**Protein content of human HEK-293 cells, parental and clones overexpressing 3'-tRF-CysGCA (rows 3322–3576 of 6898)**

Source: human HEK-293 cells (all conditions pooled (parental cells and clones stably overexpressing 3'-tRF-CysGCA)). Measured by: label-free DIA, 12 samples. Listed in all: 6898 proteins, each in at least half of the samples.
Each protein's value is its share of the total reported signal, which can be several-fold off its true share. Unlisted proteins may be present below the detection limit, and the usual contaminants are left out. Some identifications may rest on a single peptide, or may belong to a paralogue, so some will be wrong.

| gene | accession | protein | amount (ppm) | detected in |
| --- | --- | --- | --- | --- |
| CCDC51 | Q96ER9 | Mitochondrial potassium channel | 43 | 12/12 |
| BCAM | P50895 | Basal cell adhesion molecule | 43 | 12/12 |
| SLC29A1 | Q99808 | Equilibrative nucleoside transporter 1 | 43 | 12/12 |
| IBA57 | Q5T440 | Iron-sulfur cluster assembly factor IBA57, mitochondrial | 43 | 12/12 |
| PDPR | Q8NCN5 | Pyruvate dehydrogenase phosphatase regulatory subunit, mitochondrial | 43 | 12/12 |
| FKBP2 | P26885 | Peptidyl-prolyl cis-trans isomerase FKBP2 | 43 | 12/12 |
| ELOF1 | P60002 | Transcription elongation factor 1 homolog | 43 | 12/12 |
| ZNF768 | Q9H5H4 | Zinc finger protein 768 | 43 | 12/12 |
| CDK6 | Q00534 | Cyclin-dependent kinase 6 | 43 | 12/12 |
| PPIE | Q9UNP9 | Peptidyl-prolyl cis-trans isomerase E | 43 | 12/12 |
| MSI1 | O43347 | RNA-binding protein Musashi homolog 1 | 43 | 12/12 |
| TXN2 | Q99757 | Thioredoxin, mitochondrial | 43 | 12/12 |
| HDGFL3 | Q9Y3E1 | Hepatoma-derived growth factor-related protein 3 | 43 | 12/12 |
| SH3BP1/BARGIN | Q9Y3L3 | SH3 domain-binding protein 1 | 43 | 12/12 |
| EIF4EBP1 | Q13541 | Eukaryotic translation initiation factor 4E-binding protein 1 | 43 | 12/12 |
| COG6 | Q9Y2V7 | Conserved oligomeric Golgi complex subunit 6 | 43 | 12/12 |
| COG7 | P83436 | Conserved oligomeric Golgi complex subunit 7 | 43 | 12/12 |
| TRMU | O75648 | Mitochondrial tRNA-specific 2-thiouridylase 1 | 43 | 12/12 |
| DYNLT1 | P63172 | Dynein light chain Tctex-type 1 | 43 | 12/12 |
| COQ8A | Q8NI60 | Atypical kinase COQ8A, mitochondrial | 43 | 12/12 |
| PKN1 | Q16512 | Serine/threonine-protein kinase N1 | 43 | 12/12 |
| PLPBP | O94903 | Pyridoxal phosphate homeostasis protein | 43 | 12/12 |
| PNPLA8/LRPPRC | Q9NP80 | Calcium-independent phospholipase A2-gamma | 43 | 12/12 |
| PPP2R5E | Q16537 | Serine/threonine-protein phosphatase 2A 56 kDa regulatory subunit epsilon isoform | 43 | 12/12 |
| WIPI2 | Q9Y4P8 | WD repeat domain phosphoinositide-interacting protein 2 | 43 | 12/12 |
| LARS2 | Q15031 | Leucine--tRNA ligase, mitochondrial | 43 | 12/12 |
| GINS4 | Q9BRT9 | DNA replication complex GINS protein SLD5 | 43 | 12/12 |
| PXN | P49023 | Paxillin | 43 | 12/12 |
| NUSAP1 | Q9BXS6 | Nucleolar and spindle-associated protein 1 | 43 | 12/12 |
| WIZ | O95785 | Protein Wiz | 43 | 12/12 |
| ARGLU1 | Q9NWB6 | Arginine and glutamate-rich protein 1 | 43 | 12/12 |
| NSA2 | O95478 | Ribosome biogenesis protein NSA2 homolog | 43 | 12/12 |
| TRPM8 | Q7Z2W7 | Transient receptor potential cation channel subfamily M member 8 | 43 | 12/12 |
| RIOX1 | Q9H6W3 | Ribosomal oxygenase 1 | 43 | 12/12 |
| URB1 | O60287 | Nucleolar pre-ribosomal-associated protein 1 | 43 | 12/12 |
| TDRKH | Q9Y2W6 | Tudor and KH domain-containing protein | 43 | 12/12 |
| ZNF622 | Q969S3 | Cytoplasmic 60S subunit biogenesis factor ZNF622 | 43 | 12/12 |
| MRPL27 | Q9P0M9 | Large ribosomal subunit protein bL27m | 42 | 12/12 |
| THYN1 | Q9P016 | Thymocyte nuclear protein 1 | 42 | 12/12 |
| EI24 | O14681 | Etoposide-induced protein 2.4 homolog | 42 | 12/12 |
| MRPL2 | Q5T653 | Large ribosomal subunit protein uL2m | 42 | 12/12 |
| C17orf75 | Q9HAS0 | Protein Njmu-R1 | 42 | 12/12 |
| PDHX | O00330 | Pyruvate dehydrogenase protein X component, mitochondrial | 42 | 12/12 |
| GALM | Q96C23 | Galactose mutarotase | 42 | 12/12 |
| VPS33A | Q96AX1 | Vacuolar protein sorting-associated protein 33A | 42 | 12/12 |
| PRKACA | P17612 | cAMP-dependent protein kinase catalytic subunit alpha | 42 | 12/12 |
| B3GLCT | Q6Y288 | Beta-1,3-glucosyltransferase | 42 | 12/12 |
| TOE1 | Q96GM8 | Target of EGR1 protein 1 | 42 | 12/12 |
| SH3BGRL3 | Q9H299 | SH3 domain-binding glutamic acid-rich-like protein 3 | 42 | 12/12 |
| USP47 | Q96K76 | Ubiquitin carboxyl-terminal hydrolase 47 | 42 | 12/12 |
| DNAJC13 | O75165 | DnaJ homolog subfamily C member 13 | 42 | 12/12 |
| LTV1 | Q96GA3 | Protein LTV1 homolog | 42 | 12/12 |
| SCRN2 | Q96FV2 | Secernin-2 | 42 | 12/12 |
| CEP350 | Q5VT06 | Centrosome-associated protein 350 | 42 | 12/12 |
| THUMPD3 | Q9BV44 | tRNA (guanine(6)-N(2))-methyltransferase THUMP3 | 42 | 12/12 |
| EEFSEC | P57772 | Selenocysteine-specific elongation factor | 42 | 12/12 |
| HAGH | Q16775 | Hydroxyacylglutathione hydrolase, mitochondrial | 42 | 12/12 |
| DDX53 | Q86TM3 | Probable ATP-dependent RNA helicase DDX53 | 42 | 12/12 |
| ASF1B | Q9NVP2 | Histone chaperone ASF1B | 42 | 12/12 |
| MINK1/MAP4K4/TNIK | Q8N4C8 | Misshapen-like kinase 1 | 42 | 12/12 |
| ITPK1 | Q13572 | Inositol-tetrakisphosphate 1-kinase | 42 | 12/12 |
| C1D | Q13901 | Nuclear nucleic acid-binding protein C1D | 42 | 12/12 |
| RABGGTB | P53611 | Geranylgeranyl transferase type-2 subunit beta | 42 | 12/12 |
| KTI12 | Q96EK9 | Protein KTI12 homolog | 42 | 12/12 |
| ALDH1B1 | P30837 | Aldehyde dehydrogenase X, mitochondrial | 42 | 12/12 |
| CASP6 | P55212 | Caspase-6 | 42 | 12/12 |
| MRPL32 | Q9BYC8 | Large ribosomal subunit protein bL32m | 42 | 12/12 |
| HTRA2/HTRA3 | O43464 | Serine protease HTRA2, mitochondrial | 42 | 12/12 |
| ARFGAP3 | Q9NP61 | ADP-ribosylation factor GTPase-activating protein 3 | 42 | 12/12 |
| PHF3 | Q92576 | PHD finger protein 3 | 42 | 12/12 |
| MAP2K6 | P52564 | Dual specificity mitogen-activated protein kinase kinase 6 | 42 | 12/12 |
| UNC119B | A6NIH7 | Protein unc-119 homolog B | 42 | 12/12 |
| NT5C2 | P49902 | Cytosolic purine 5'-nucleotidase | 42 | 12/12 |
| ARFGEF2 | Q9Y6D5 | Brefeldin A-inhibited guanine nucleotide-exchange protein 2 | 42 | 12/12 |
| MED25 | Q71SY5 | Mediator of RNA polymerase II transcription subunit 25 | 42 | 12/12 |
| RDH10 | Q8IZV5 | Retinol dehydrogenase 10 | 42 | 12/12 |
| KLC4/KLC1/KLC2 | Q9NSK0 | Kinesin light chain 4 | 42 | 12/12 |
| TSPYL1 | Q9H0U9 | Testis-specific Y-encoded-like protein 1 | 42 | 12/12 |
| BCL7A | Q4VC05 | B-cell CLL/lymphoma 7 protein family member A | 42 | 12/12 |
| UPRT | Q96BW1 | Uracil phosphoribosyltransferase homolog | 42 | 12/12 |
| MXRA7 | P84157 | Matrix-remodeling-associated protein 7 | 42 | 12/12 |
| NUDCD3 | Q8IVD9 | NudC domain-containing protein 3 | 42 | 12/12 |
| C8orf33 | Q9H7E9 | UPF0488 protein C8orf33 | 42 | 12/12 |
| POP7 | O75817 | Ribonuclease P protein subunit p20 | 42 | 12/12 |
| EPS8 | Q12929 | Epidermal growth factor receptor kinase substrate 8 | 42 | 12/12 |
| MAPRE2 | Q15555 | Microtubule-associated protein RP/EB family member 2 | 42 | 12/12 |
| CNOT7 | Q9UIV1 | CCR4-NOT transcription complex subunit 7 | 42 | 12/12 |
| SLC2A3 | P11169 | Solute carrier family 2, facilitated glucose transporter member 3 | 42 | 11/12 |
| TPMT | P51580 | Thiopurine S-methyltransferase | 42 | 12/12 |
| PPTC7 | Q8NI37 | Protein phosphatase PTC7 homolog | 42 | 12/12 |
| TPRKB | Q9Y3C4 | EKC/KEOPS complex subunit TPRKB | 42 | 12/12 |
| USP48 | Q86UV5 | Ubiquitin carboxyl-terminal hydrolase 48 | 42 | 12/12 |
| PLEKHA5 | Q9HAU0 | Pleckstrin homology domain-containing family A member 5 | 42 | 12/12 |
| ABI2/ABI1 | Q9NYB9 | Abl interactor 2 | 42 | 12/12 |
| PIH1D1 | Q9NWS0 | PIH1 domain-containing protein 1 | 42 | 12/12 |
| ATG2B | Q96BY7 | Autophagy-related protein 2 homolog B | 41 | 12/12 |
| BLM | P54132 | RecQ-like DNA helicase BLM | 41 | 12/12 |
| DNTTIP2 | Q5QJE6 | Deoxynucleotidyltransferase terminal-interacting protein 2 | 41 | 12/12 |
| MED24 | O75448 | Mediator of RNA polymerase II transcription subunit 24 | 41 | 12/12 |
| MIA3 | Q5JRA6 | Transport and Golgi organization protein 1 homolog | 41 | 12/12 |
| ARHGAP18 | Q8N392 | Rho GTPase-activating protein 18 | 41 | 12/12 |
| ASMTL | O95671 | Probable bifunctional dTTP/UTP pyrophosphatase/methyltransferase protein | 41 | 12/12 |
| MAT2B | Q9NZL9 | Methionine adenosyltransferase 2 subunit beta | 41 | 12/12 |
| POM121C | A8CG34 | Nuclear envelope pore membrane protein POM 121C | 41 | 12/12 |
| POFUT1 | Q9H488 | GDP-fucose protein O-fucosyltransferase 1 | 41 | 12/12 |
| CTBP1 | Q13363 | C-terminal-binding protein 1 | 41 | 12/12 |
| BUD31 | P41223 | Protein BUD31 homolog | 41 | 12/12 |
| USP15 | Q9Y4E8 | Ubiquitin carboxyl-terminal hydrolase 15 | 41 | 12/12 |
| UPP1 | Q16831 | Uridine phosphorylase 1 | 41 | 12/12 |
| PPP2R5C | Q13362 | Serine/threonine-protein phosphatase 2A 56 kDa regulatory subunit gamma isoform | 41 | 12/12 |
| PEX1 | O43933 | Peroxisomal ATPase PEX1 | 41 | 12/12 |
| MARK3 | P27448 | MAP/microtubule affinity-regulating kinase 3 | 41 | 12/12 |
| SLX9 | Q9NSI2 | Ribosome biogenesis protein SLX9 homolog | 41 | 12/12 |
| PIK3C3 | Q8NEB9 | Phosphatidylinositol 3-kinase catalytic subunit type 3 | 41 | 12/12 |
| ASB6 | Q9NWX5 | Ankyrin repeat and SOCS box protein 6 | 41 | 12/12 |
| MMGT1 | Q8N4V1 | ER membrane protein complex subunit 5 | 41 | 12/12 |
| AP1G2 | O75843 | AP-1 complex subunit gamma-like 2 | 41 | 12/12 |
| PRKCI | P41743 | Protein kinase C iota type | 41 | 12/12 |
| TPX2 | Q9ULW0 | Targeting protein for Xklp2 | 41 | 12/12 |
| NEDD4/NEDD4L | P46934 | E3 ubiquitin-protein ligase NEDD4 | 41 | 12/12 |
| TSPY4/TSPY1/TSPY3/… | P0CV99 | Testis-specific Y-encoded protein 4 | 41 | 12/12 |
| PDLIM3 | Q53GG5 | PDZ and LIM domain protein 3 | 41 | 12/12 |
| SPAST | Q9UBP0 | Spastin | 41 | 12/12 |
| GNG2 | P59768 | Guanine nucleotide-binding protein G(I)/G(S)/G(O) subunit gamma-2 | 41 | 12/12 |
| NAA35 | Q5VZE5 | N-alpha-acetyltransferase 35, NatC auxiliary subunit | 41 | 12/12 |
| IKBKG | Q9Y6K9 | NF-kappa-B essential modulator | 41 | 12/12 |
| UTRN | P46939 | Utrophin | 41 | 12/12 |
| GABARAPL1/GABARAP/GABARAPL2 | Q9H0R8 | Gamma-aminobutyric acid receptor-associated protein-like 1 | 41 | 12/12 |
| CPSF4 | O95639 | Cleavage and polyadenylation specificity factor subunit 4 | 41 | 12/12 |
| SOAT1 | P35610 | Sterol O-acyltransferase 1 | 41 | 12/12 |
| SAMD4B | Q5PRF9 | Protein Smaug homolog 2 | 41 | 12/12 |
| CLN6 | Q9NWW5 | Ceroid-lipofuscinosis neuronal protein 6 | 41 | 12/12 |
| STK39 | Q9UEW8 | STE20/SPS1-related proline-alanine-rich protein kinase | 41 | 12/12 |
| QRICH1 | Q2TAL8 | Transcriptional regulator QRICH1 | 41 | 12/12 |
| PIK3R4 | Q99570 | Phosphoinositide 3-kinase regulatory subunit 4 | 40 | 12/12 |
| FSD1 | Q9BTV5 | Fibronectin type III and SPRY domain-containing protein 1 | 40 | 12/12 |
| BICD2 | Q8TD16 | Protein bicaudal D homolog 2 | 40 | 12/12 |
| STRIP1 | Q5VSL9 | Striatin-interacting protein 1 | 40 | 12/12 |
| MED1 | Q15648 | Mediator of RNA polymerase II transcription subunit 1 | 40 | 12/12 |
| C2CD5 | Q86YS7 | C2 domain-containing protein 5 | 40 | 12/12 |
| ITCH | Q96J02 | E3 ubiquitin-protein ligase Itchy homolog | 40 | 12/12 |
| MTFP1 | Q9UDX5 | Mitochondrial fission process protein 1 | 40 | 12/12 |
| CCNT1 | O60563 | Cyclin-T1 | 40 | 12/12 |
| DCAF1 | Q9Y4B6 | DDB1- and CUL4-associated factor 1 | 40 | 12/12 |
| GALNT7 | Q86SF2 | N-acetylgalactosaminyltransferase 7 | 40 | 12/12 |
| POLR3F | Q9H1D9 | DNA-directed RNA polymerase III subunit RPC6 | 40 | 12/12 |
| PLK1 | P53350 | Serine/threonine-protein kinase PLK1 | 40 | 12/12 |
| GNAQ | P50148 | Guanine nucleotide-binding protein G(q) subunit alpha | 40 | 12/12 |
| CTSZ | Q9UBR2 | Cathepsin Z | 40 | 12/12 |
| APAF1 | O14727 | Apoptotic protease-activating factor 1 | 40 | 12/12 |
| KIF1B | O60333 | Kinesin-like protein KIF1B | 40 | 12/12 |
| UBE2H | P62256 | Ubiquitin-conjugating enzyme E2 H | 40 | 12/12 |
| FLAD1 | Q8NFF5 | FAD synthase | 40 | 12/12 |
| MCFD2 | Q8NI22 | Multiple coagulation factor deficiency protein 2 | 40 | 12/12 |
| RAP1GDS1 | P52306 | Rap1 GTPase-GDP dissociation stimulator 1 | 40 | 12/12 |
| RABGAP1 | Q9Y3P9 | Rab GTPase-activating protein 1 | 40 | 12/12 |
| IAH1 | Q2TAA2 | Isoamyl acetate-hydrolyzing esterase 1 homolog | 40 | 12/12 |
| WASF2 | Q9Y6W5 | Actin-binding protein WASF2 | 40 | 12/12 |
| STON2 | Q8WXE9 | Stonin-2 | 40 | 12/12 |
| CLCC1 | Q96S66 | Chloride channel CLIC-like protein 1 | 40 | 12/12 |
| ITGA6 | P23229 | Integrin alpha-6 | 40 | 12/12 |
| CD44 | P16070 | CD44 antigen | 40 | 12/12 |
| NOVA2/NOVA1 | Q9UNW9 | RNA-binding protein Nova-2 | 40 | 12/12 |
| THG1L | Q9NWX6 | Probable tRNA(His) guanylyltransferase | 40 | 12/12 |
| DHX36 | Q9H2U1 | ATP-dependent DNA/RNA helicase DHX36 | 40 | 12/12 |
| VTI1B | Q9UEU0 | Vesicle transport through interaction with t-SNAREs homolog 1B | 40 | 12/12 |
| POLR3E | Q9NVU0 | DNA-directed RNA polymerase III subunit RPC5 | 40 | 12/12 |
| ENTR1 | Q96C92 | Endosome-associated-trafficking regulator 1 | 40 | 12/12 |
| ARHGAP5 | Q13017 | Rho GTPase-activating protein 5 | 40 | 12/12 |
| BDH2 | Q9BUT1 | Dehydrogenase/reductase SDR family member 6 | 40 | 12/12 |
| TMEM104 | Q8NE00 | Transmembrane protein 104 | 40 | 12/12 |
| PIP5K1A/PIP5K1C/PIP5K1B | Q99755 | Phosphatidylinositol 4-phosphate 5-kinase type-1 alpha | 40 | 12/12 |
| SLC27A3 | Q5K4L6 | Long-chain fatty acid transport protein 3 | 40 | 12/12 |
| PACSIN3 | Q9UKS6 | Protein kinase C and casein kinase substrate in neurons protein 3 | 40 | 12/12 |
| CCZ1/CCZ1B | P86791 | Vacuolar fusion protein CCZ1 homolog | 40 | 12/12 |
| ZMYM4 | Q5VZL5 | Zinc finger MYM-type protein 4 | 40 | 12/12 |
| DNAJC17 | Q9NVM6 | DnaJ homolog subfamily C member 17 | 40 | 12/12 |
| VPS52 | Q8N1B4 | Vacuolar protein sorting-associated protein 52 homolog | 40 | 12/12 |
| TOMM6 | Q96B49 | Mitochondrial import receptor subunit TOM6 homolog | 40 | 12/12 |
| TAF6 | P49848 | Transcription initiation factor TFIID subunit 6 | 40 | 12/12 |
| EXD2 | Q9NVH0 | Exonuclease 3'-5' domain-containing protein 2 | 40 | 12/12 |
| GOSR1 | O95249 | Golgi SNAP receptor complex member 1 | 40 | 12/12 |
| ACTBL2 | Q562R1 | Beta-actin-like protein 2 | 40 | 12/12 |
| KAT7 | O95251 | Histone acetyltransferase KAT7 | 40 | 12/12 |
| ADO | Q96SZ5 | 2-aminoethanethiol dioxygenase | 40 | 12/12 |
| SUPT4H1 | P63272 | Transcription elongation factor SPT4 | 40 | 12/12 |
| YES1 | P07947 | Tyrosine-protein kinase Yes | 40 | 12/12 |
| TTK | P33981 | Dual specificity protein kinase TTK | 40 | 12/12 |
| ZFPL1 | O95159 | Zinc finger protein-like 1 | 40 | 12/12 |
| CHPT1 | Q8WUD6 | Cholinephosphotransferase 1 | 40 | 12/12 |
| PATL1 | Q86TB9 | Protein PAT1 homolog 1 | 40 | 12/12 |
| APOBEC3B/APOBEC3D | Q9UH17 | DNA dC->dU-editing enzyme APOBEC-3B | 40 | 12/12 |
| LAGE3 | Q14657 | EKC/KEOPS complex subunit LAGE3 | 40 | 12/12 |
| EXOSC1 | Q9Y3B2 | Exosome complex component CSL4 | 40 | 12/12 |
| FNTB | P49356 | Protein farnesyltransferase subunit beta | 40 | 12/12 |
| COIL | P38432 | Coilin | 40 | 12/12 |
| TAPBP | O15533 | Tapasin | 40 | 12/12 |
| EARS2 | Q5JPH6 | Nondiscriminating glutamyl-tRNA synthetase EARS2, mitochondrial | 40 | 12/12 |
| RUFY1 | Q96T51 | RUN and FYVE domain-containing protein 1 | 40 | 12/12 |
| RPS6KA1 | Q15418 | Ribosomal protein S6 kinase alpha-1 | 40 | 12/12 |
| YIF1A | O95070 | Protein YIF1A | 40 | 12/12 |
| SESN3/SESN2 | P58005 | Sestrin-3 | 39 | 12/12 |
| USP22 | Q9UPT9 | Ubiquitin carboxyl-terminal hydrolase 22 | 39 | 12/12 |
| ACADSB | P45954 | Short/branched chain specific acyl-CoA dehydrogenase, mitochondrial | 39 | 12/12 |
| ASH2L | Q9UBL3 | Set1/Ash2 histone methyltransferase complex subunit ASH2 | 39 | 12/12 |
| ATP2C1 | P98194 | Calcium-transporting ATPase type 2C member 1 | 39 | 12/12 |
| S100A10 | P60903 | Protein S100-A10 | 39 | 12/12 |
| ADPGK | Q9BRR6 | ADP-dependent glucokinase | 39 | 12/12 |
| METTL3 | Q86U44 | N(6)-adenosine-methyltransferase catalytic subunit METTL3 | 39 | 12/12 |
| BCKDHB | P21953 | 2-oxoisovalerate dehydrogenase subunit beta, mitochondrial | 39 | 12/12 |
| CHCHD1 | Q96BP2 | Small ribosomal subunit protein mS37 | 39 | 12/12 |
| SEC62 | Q99442 | Translocation protein SEC62 | 39 | 12/12 |
| WBP2 | Q969T9 | WW domain-binding protein 2 | 39 | 12/12 |
| YIPF4 | Q9BSR8 | Protein YIPF4 | 39 | 12/12 |
| DEGS1 | O15121 | Sphingolipid delta(4)-desaturase DES1 | 39 | 12/12 |
| TRAF6 | Q9Y4K3 | TNF receptor-associated factor 6 | 39 | 12/12 |
| FAM241B | Q96D05 | Protein FAM241B | 39 | 12/12 |
| TRRAP | Q9Y4A5 | Transformation/transcription domain-associated protein | 39 | 12/12 |
| SNAP91/PICALM | O60641 | Clathrin coat assembly protein AP180 | 39 | 12/12 |
| CORO7 | P57737 | Coronin-7 | 39 | 12/12 |
| HERC4 | Q5GLZ8 | Probable E3 ubiquitin-protein ligase HERC4 | 39 | 12/12 |
| TRIP11 | Q15643 | Thyroid receptor-interacting protein 11 | 39 | 12/12 |
| CHMP6 | Q96FZ7 | Charged multivesicular body protein 6 | 39 | 12/12 |
| PARD6B | Q9BYG5 | Partitioning defective 6 homolog beta | 39 | 12/12 |
| UQCR10 | Q9UDW1 | Cytochrome b-c1 complex subunit 9 | 39 | 12/12 |
| SUZ12 | Q15022 | Polycomb protein SUZ12 | 39 | 12/12 |
| RAF1/BRAF/ARAF | P04049 | RAF proto-oncogene serine/threonine-protein kinase | 39 | 12/12 |
| NCAM1 | P13591 | Neural cell adhesion molecule 1 | 39 | 12/12 |
| LYPLAL1 | Q5VWZ2 | Lysophospholipase-like protein 1 | 39 | 12/12 |
| SCAF1 | Q9H7N4 | Splicing factor, arginine/serine-rich 19 | 39 | 12/12 |
| DDX19A | Q9NUU7 | ATP-dependent RNA helicase DDX19A | 39 | 12/12 |
| SMARCA4 | P51532 | SWI/SNF-related matrix-associated actin-dependent regulator of chromatin subfamily A member 4 | 39 | 12/12 |
| AIDA | Q96BJ3 | Axin interactor, dorsalization-associated protein | 39 | 12/12 |
| AS3MT | Q9HBK9 | Arsenite methyltransferase | 39 | 12/12 |
| PPFIA1 | Q13136 | Liprin-alpha-1 | 39 | 12/12 |
| PRTFDC1 | Q9NRG1 | Phosphoribosyltransferase domain-containing protein 1 | 39 | 12/12 |
| PPIF | P30405 | Peptidyl-prolyl cis-trans isomerase F, mitochondrial | 39 | 12/12 |
| SLC30A1 | Q9Y6M5 | Proton-coupled zinc antiporter SLC30A1 | 39 | 12/12 |
| LSM6 | P62312 | U6 snRNA-associated Sm-like protein LSm6 | 39 | 12/12 |
| PEX11B | O96011 | Peroxisomal membrane protein 11B | 39 | 12/12 |
| DPH5 | Q9H2P9 | Diphthine methyl ester synthase | 39 | 12/12 |
| ABLIM1 | O14639 | Actin-binding LIM protein 1 | 39 | 12/12 |
| PHF10 | Q8WUB8 | PHD finger protein 10 | 39 | 12/12 |
| TFAP2C/TFAP2A | Q92754 | Transcription factor AP-2 gamma | 39 | 12/12 |
| RABAC1 | Q9UI14 | Prenylated Rab acceptor protein 1 | 39 | 12/12 |
| HS1BP3 | Q53T59 | HCLS1-binding protein 3 | 39 | 12/12 |
| TTN | Q8WZ42 | Titin | 39 | 12/12 |
| CYP7B1 | O75881 | Cytochrome P450 7B1 | 39 | 12/12 |
| PIGU | Q9H490 | GPI-anchor transamidase component PIGU | 39 | 12/12 |
| DPYSL4 | O14531 | Dihydropyrimidinase-related protein 4 | 39 | 12/12 |
| PCYT2 | Q99447 | Ethanolamine-phosphate cytidylyltransferase | 39 | 12/12 |
| POGLUT2 | Q6UW63 | Protein O-glucosyltransferase 2 | 39 | 12/12 |
| UBE4B | O95155 | Ubiquitin conjugation factor E4 B | 39 | 12/12 |
| DYNLRB1 | Q9NP97 | Dynein light chain roadblock-type 1 | 39 | 12/12 |
| SMARCA2/SMARCA4 | P51531 | SWI/SNF-related matrix-associated actin-dependent regulator of chromatin subfamily A member 2 | 39 | 12/12 |